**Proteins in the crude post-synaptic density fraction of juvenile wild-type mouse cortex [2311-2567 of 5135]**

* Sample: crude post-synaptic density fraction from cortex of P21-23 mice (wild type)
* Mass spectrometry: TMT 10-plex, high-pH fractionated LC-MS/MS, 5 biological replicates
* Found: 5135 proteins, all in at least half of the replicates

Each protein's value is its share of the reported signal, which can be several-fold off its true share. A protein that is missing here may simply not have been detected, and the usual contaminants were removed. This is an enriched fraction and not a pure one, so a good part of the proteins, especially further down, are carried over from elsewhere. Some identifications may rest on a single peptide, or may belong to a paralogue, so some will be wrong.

| rank | gene | abundance (ppm) | known location |
| --- | --- | --- | --- |
| 2311 | Plcb3 | 66 | cytoplasm and membrane |
| 2312 | Tmx3 | 66 | endoplasmic reticulum |
| 2313 | Q9CYI0 | 66 |  |
| 2314 | Psma3 | 66 | cytoplasm and nucleus |
| 2315 | Clptm1 | 66 | membrane |
| 2316 | Nlgn2 | 65 | cell membrane and postsynaptic cell membrane |
| 2317 | Ppip5k1 | 65 | cytoplasm and cytosol |
| 2318 | Nlrx1 | 65 | mitochondrion |
| 2319 | Mrpl2 | 65 | mitochondrion |
| 2320 | Dscaml1 | 65 | cell membrane and synapse |
| 2321 | Stambp | 65 | nucleus and membrane |
| 2322 | Hsdl1 | 65 | mitochondrion |
| 2323 | Hnrnpa1 | 65 | nucleus and cytoplasm |
| 2324 | Gabrb3 | 65 | postsynaptic cell membrane and cell membrane |
| 2325 | Ythdf3 | 65 | cytoplasm and cytosol |
| 2326 | Pick1 | 65 | cytoplasm and perinuclear region |
| 2327 | Iba57 | 65 | mitochondrion |
| 2328 | Aktip | 65 | cytoplasm and cell membrane |
| 2329 | Hdac6 | 65 | cytoplasm and cytoskeleton |
| 2330 | Btf3 | 65 | cytoplasm and nucleus |
| 2331 | Prrc2b | 65 |  |
| 2332 | Plekha1 | 65 | cytoplasm and cell membrane |
| 2333 | Htra2 | 65 | mitochondrion |
| 2334 | Mrpl46 | 65 | mitochondrion |
| 2335 | Arglu1 | 65 | nucleus and chromosome |
| 2336 | Ehd4 | 65 | early endosome membrane and recycling endosome membrane |
| 2337 | Usp24 | 65 |  |
| 2338 | Me2 | 65 | mitochondrion |
| 2339 | Ccdc92 | 65 | cytoplasm and cytoskeleton |
| 2340 | Ctps1 | 65 | cytoplasm and cytosol |
| 2341 | Gabarapl1 | 65 | cytoplasmic vesicle and autophagosome |
| 2342 | Ltn1 | 64 | cytoplasm and cytosol |
| 2343 | Rtn4r | 64 | cell membrane and membrane raft |
| 2344 | Apba1 | 64 | cytoplasm and perinuclear region |
| 2345 | Mlec | 64 | endoplasmic reticulum |
| 2346 | Gipc1 | 64 | cytoplasm and membrane |
| 2347 | Csnk2a2 | 64 | nucleus and cytoplasm |
| 2348 | Pak6 | 64 | cytoplasm and nucleus |
| 2349 | Rtkn | 64 |  |
| 2350 | Elob | 64 | nucleus |
| 2351 | Mrpl54 | 64 | mitochondrion |
| 2352 | Wdr13 | 64 | nucleus |
| 2353 | Dhcr24 | 64 | endoplasmic reticulum and Golgi |
| 2354 | Lzts2 | 64 | cytoplasm and cytoskeleton |
| 2355 | Sipa1l2 | 64 |  |
| 2356 | Cd109 | 64 | cell membrane |
| 2357 | Adck1 | 63 | mitochondrion |
| 2358 | B3gat3 | 63 | Golgi |
| 2359 | Slc25a33 | 63 | mitochondrion |
| 2360 | Ntng2 | 63 | cell membrane |
| 2361 | Prdx6 | 63 | cytoplasm and lysosome |
| 2362 | Tmem198 | 63 | membrane and cell membrane |
| 2363 | Mmut | 63 | mitochondrion and cytoplasm |
| 2364 | Snx6 | 63 | early endosome membrane and cytoplasmic vesicle |
| 2365 | Mrps28 | 63 | mitochondrion |
| 2366 | Sec63 | 63 | endoplasmic reticulum |
| 2367 | Lin7c | 63 | cell membrane and basolateral cell membrane |
| 2368 | Yy1 | 63 | nucleus and cytoplasm |
| 2369 | Fnbp1 | 63 | cytoplasm and cytoskeleton |
| 2370 | Hprt1 | 63 | cytoplasm |
| 2371 | Srr | 63 |  |
| 2372 | Insr | 63 | cell membrane and recycling endosome membrane |
| 2373 | Adprh | 63 |  |
| 2374 | Parl | 63 | mitochondrion and nucleus |
| 2375 | Man2a2 | 63 | Golgi |
| 2376 | Cdc42ep4 | 63 | endomembrane system and cytoplasm |
| 2377 | Fkbp5 | 63 | cytoplasm and nucleus |
| 2378 | Pag1 | 63 | cell membrane |
| 2379 | Fam131b | 63 |  |
| 2380 | Aars2 | 62 | mitochondrion |
| 2381 | Prrt1 | 62 | cell membrane and synapse |
| 2382 | Reln | 62 | secreted and extracellular space |
| 2383 | Nap1l4 | 62 | nucleus and cytoplasm |
| 2384 | Prpsap1 | 62 |  |
| 2385 | Grid1 | 62 | postsynaptic cell membrane |
| 2386 | Rps12 | 62 | nucleus and nucleolus |
| 2387 | Osbp | 62 | cytoplasm and cytosol |
| 2388 | Prkacb | 62 | cytoplasm and cell membrane |
| 2389 | Tmem35a | 62 | peroxisome and cytoplasmic vesicle |
| 2390 | Dis3l2 | 62 | cytoplasm and p-body |
| 2391 | Klc1 | 62 | cell projection and growth cone |
| 2392 | Snx25 | 62 | endosome membrane |
| 2393 | Cpd | 62 | cell membrane |
| 2394 | Scn9a | 62 | cell membrane and cell projection |
| 2395 | Dgkg | 61 | membrane and cytoplasm |
| 2396 | Mblac2 | 61 | endoplasmic reticulum and cell membrane |
| 2397 | Lman1 | 61 | endoplasmic reticulum and Golgi |
| 2398 | Mettl26 | 61 |  |
| 2399 | Bub3 | 61 | nucleus and chromosome |
| 2400 | Golph3 | 61 | Golgi and mitochondrion |
| 2401 | Rpusd3 | 61 | mitochondrion |
| 2402 | Surf1 | 61 | mitochondrion |
| 2403 | Usp43 | 61 |  |
| 2404 | Map3k5 | 61 | cytoplasm and endoplasmic reticulum |
| 2405 | Cacnb2 | 61 | cell membrane and sarcolemma |
| 2406 | Igf1r | 61 | cell membrane |
| 2407 | Matr3 | 61 | nucleus |
| 2408 | Tex2 | 61 | endoplasmic reticulum and nucleus |
| 2409 | Rps27 | 61 | cytoplasm and nucleus |
| 2410 | Dyrk1b | 61 | nucleus and nucleolus |
| 2411 | Vangl2 | 61 | cell membrane |
| 2412 | Ergic1 | 61 | endoplasmic reticulum and Golgi |
| 2413 | Ubash3b | 61 | cytoplasm and nucleus |
| 2414 | Akap7 | 61 | nucleus and cytoplasm |
| 2415 | Adgra1 | 61 | membrane |
| 2416 | Ppp1r18 | 60 | cytoplasm and cytoskeleton |
| 2417 | Eml6 | 60 | cytoplasm and cytoskeleton |
| 2418 | Vps29 | 60 | cytoplasm and membrane |
| 2419 | Dgkq | 60 | cytoplasm and cytosol |
| 2420 | Myorg | 60 | nucleus and endoplasmic reticulum |
| 2421 | Pitpnc1 | 60 | cytoplasm and nucleus |
| 2422 | Zc3h15 | 60 | cytoplasm and nucleus |
| 2423 | Gigyf1 | 60 |  |
| 2424 | Becn1 | 60 | cytoplasm and Golgi |
| 2425 | Reep5 | 60 | endoplasmic reticulum and sarcoplasmic reticulum membrane |
| 2426 | Ndufa5 | 60 | mitochondrion |
| 2427 | Ap2s1 | 60 | cell membrane and membrane |
| 2428 | Mrpl37 | 60 | mitochondrion |
| 2429 | Exph5 | 60 |  |
| 2430 | Ddx42 | 60 | cytoplasm and nucleus |
| 2431 | Tbc1d5 | 60 | endosome membrane and cytoplasmic vesicle |
| 2432 | Sltm | 59 | nucleus |
| 2433 | Cdk14 | 59 | cell membrane and cytoplasm |
| 2434 | Nxf1 | 59 | nucleus and nucleoplasm |
| 2435 | Foxred1 | 59 | mitochondrion |
| 2436 | Gabra5 | 59 | postsynaptic cell membrane and cell membrane |
| 2437 | Psd2 | 59 | cell membrane and cell projection |
| 2438 | Smdt1 | 59 | mitochondrion |
| 2439 | Wdr91 | 59 | early endosome membrane and late endosome membrane |
| 2440 | Atp6v1g2 | 59 | melanosome and cytoplasmic vesicle |
| 2441 | Mrpl17 | 59 | mitochondrion |
| 2442 | Pfkl | 59 | cytoplasm |
| 2443 | Prdx4 | 59 | cytoplasm and endoplasmic reticulum |
| 2444 | Wwc1 | 59 | cytoplasm and perinuclear region |
| 2445 | Mccc1 | 59 | mitochondrion |
| 2446 | Celf3 | 59 | nucleus and cytoplasm |
| 2447 | Ppp3r1 | 59 | cytoplasm and cytosol |
| 2448 | Ipo7 | 59 | cytoplasm and nucleus |
| 2449 | Lypla1 | 59 | cytoplasm and cell membrane |
| 2450 | Syt12 | 59 | cytoplasmic vesicle and secretory vesicle |
| 2451 | Apba2 | 59 |  |
| 2452 | Extl3 | 59 | endoplasmic reticulum and Golgi |
| 2453 | Hnrnpul1 | 59 | nucleus |
| 2454 | Coq6 | 59 | mitochondrion and Golgi |
| 2455 | Acsf3 | 59 | mitochondrion |
| 2456 | Irs2 | 59 | cytoplasm and cytosol |
| 2457 | Ppm1k | 59 | mitochondrion |
| 2458 | Map4k5 | 58 | cytoplasm |
| 2459 | Wdr20 | 58 | cytoplasm and nucleus |
| 2460 | Ado | 58 |  |
| 2461 | Me3 | 58 | mitochondrion |
| 2462 | Gtf3c1 | 58 | nucleus |
| 2463 | Bag3 | 58 | nucleus and cytoplasm |
| 2464 | Dcun1d3 | 58 | cell membrane and cytoplasm |
| 2465 | Mrps35 | 58 | mitochondrion |
| 2466 | Ttyh3 | 58 | cell membrane |
| 2467 | Ccny | 58 | cell membrane |
| 2468 | Dcc | 58 | membrane |
| 2469 | Metap2 | 58 | cytoplasm |
| 2470 | Edil3 | 58 | secreted |
| 2471 | Eri3 | 58 |  |
| 2472 | Ppm1a | 58 | nucleus and cytoplasm |
| 2473 | Galnt17 | 58 | Golgi |
| 2474 | Tns3 | 58 | cell junction and focal adhesion |
| 2475 | Rab33b | 58 | Golgi and preautophagosomal structure membrane |
| 2476 | Anxa6 | 58 | cytoplasm and melanosome |
| 2477 | Chid1 | 58 | secreted and lysosome |
| 2478 | Acin1 | 58 | nucleus and nucleoplasm |
| 2479 | Gpr162 | 58 | cell membrane |
| 2480 | Ptprt | 58 | membrane |
| 2481 | Pitpnb | 58 | Golgi and endoplasmic reticulum |
| 2482 | Sos1 | 57 |  |
| 2483 | Zdhhc17 | 57 | Golgi and cytoplasmic vesicle membrane |
| 2484 | Vwa5a | 57 |  |
| 2485 | Hnrnph2 | 57 | nucleus and nucleoplasm |
| 2486 | Fut8 | 57 | Golgi |
| 2487 | RTRAF | 57 | nucleus and cytoplasm |
| 2488 | Islr2 | 57 | cell membrane |
| 2489 | Emc6 | 57 | endoplasmic reticulum |
| 2490 | Tiam2 | 57 | cytoplasm and cell projection |
| 2491 | Emc10 | 57 | secreted and endoplasmic reticulum |
| 2492 | Pcca | 57 | mitochondrion |
| 2493 | Chn1 | 57 |  |
| 2494 | Nsfl1c | 57 | nucleus and Golgi |
| 2495 | Rps21 | 57 | cytoplasm and cytosol |
| 2496 | Kif1b | 57 | cytoplasm and cytoskeleton |
| 2497 | Rps20 | 57 | cytoplasm |
| 2498 | Armc6 | 57 |  |
| 2499 | Ppp1r3f | 57 | membrane |
| 2500 | Nell2 | 57 | secreted |
| 2501 | Apmap | 57 | membrane |
| 2502 | Cdh12 | 57 | cell membrane |
| 2503 | Syt4 | 57 | cytoplasmic vesicle and secretory vesicle |
| 2504 | Reps1 | 57 | membrane and clathrin-coated pit |
| 2505 | Cadm1 | 57 | cell membrane and synaptic cell membrane |
| 2506 | Echdc1 | 57 | cytoplasm and cytosol |
| 2507 | Tpd52 | 57 |  |
| 2508 | Mars2 | 56 | mitochondrion |
| 2509 | Etfa | 56 | mitochondrion |
| 2510 | Ankrd17 | 56 | cytoplasm and nucleus |
| 2511 | Gpcpd1 | 56 | cytoplasm and cytosol |
| 2512 | Eif2b1 | 56 | cytoplasm and cytosol |
| 2513 | Bpnt2 | 56 | Golgi |
| 2514 | Slc9a1 | 56 | cell membrane and basolateral cell membrane |
| 2515 | Rnmt | 56 | nucleus |
| 2516 | Ndufb7 | 56 | mitochondrion |
| 2517 | Insyn2a | 56 | postsynaptic density |
| 2518 | Dennd1a | 56 | cytoplasmic vesicle and clathrin-coated vesicle membrane |
| 2519 | Adsl | 56 |  |
| 2520 | Armc8 | 56 | nucleus and cytoplasm |
| 2521 | Tmem132d | 56 | membrane |
| 2522 | Rem2 | 56 | cell membrane |
| 2523 | Syt6 | 56 | cytoplasmic vesicle and secretory vesicle |
| 2524 | Diaph1 | 56 | cell membrane and cell projection |
| 2525 | Dnajc15 | 56 | mitochondrion |
| 2526 | Hnrnpll | 56 |  |
| 2527 | Moxd1 | 56 | endoplasmic reticulum |
| 2528 | Atp13a1 | 56 | endoplasmic reticulum |
| 2529 | Cadps2 | 56 | cytoplasmic vesicle membrane and synapse |
| 2530 | Hnrnpab | 56 | nucleus and cytoplasm |
| 2531 | Tacc1 | 55 | cytoplasm and nucleus |
| 2532 | C2cd4c | 55 |  |
| 2533 | Mrpl24 | 55 | mitochondrion |
| 2534 | Prmt5 | 55 | cytoplasm and nucleus |
| 2535 | Scn5a | 55 | cell membrane and cytoplasm |
| 2536 | Kbtbd11 | 55 |  |
| 2537 | Grpel1 | 55 | mitochondrion |
| 2538 | Tom1l2 | 55 |  |
| 2539 | Ppp2ca | 55 | cytoplasm and nucleus |
| 2540 | Syt2 | 55 | cytoplasmic vesicle and secretory vesicle |
| 2541 | Guf1 | 55 | mitochondrion |
| 2542 | Smcr8 | 55 | cytoplasm and nucleus |
| 2543 | Stau1 | 55 | cytoplasm and rough endoplasmic reticulum |
| 2544 | Vbp1 | 55 | cytoplasm and nucleus |
| 2545 | Kcnq3 | 55 | cell membrane |
| 2546 | Rgs8 | 55 | cell membrane and membrane |
| 2547 | Rabep1 | 55 | cytoplasm and early endosome |
| 2548 | Agpat4 | 54 | endoplasmic reticulum |
| 2549 | Snx19 | 54 | early endosome membrane and cytoplasmic vesicle membrane |
| 2550 | Ptcd3 | 54 | mitochondrion |
| 2551 | Nhsl1 | 54 |  |
| 2552 | Eif3j2 | 54 | cytoplasm |
| 2553 | Gpr37l1 | 54 | cell membrane and cell projection |
| 2554 | Lig3 | 54 | nucleus |
| 2555 | Rack1 | 54 | cell membrane and cytoplasm |
| 2556 | Etf1 | 54 | cytoplasm |
| 2557 | Hook3 | 54 | cytoplasm and cytoskeleton |
| 2558 | Nckap1l | 54 | membrane and cytoplasm |
| 2559 | Arf4 | 54 | Golgi and membrane |
| 2560 | Ndufaf4 | 54 | mitochondrion and membrane |
| 2561 | Map3k12 | 54 | cytoplasm and cell membrane |
| 2562 | Ssh2 | 54 | cytoplasm and cytoskeleton |
| 2563 | Ermp1 | 54 | endoplasmic reticulum |
| 2564 | Asns | 54 |  |
| 2565 | Mtrfr | 54 | mitochondrion |
| 2566 | Gga3 | 54 | Golgi and endosome membrane |
| 2567 | Iscu | 54 | mitochondrion |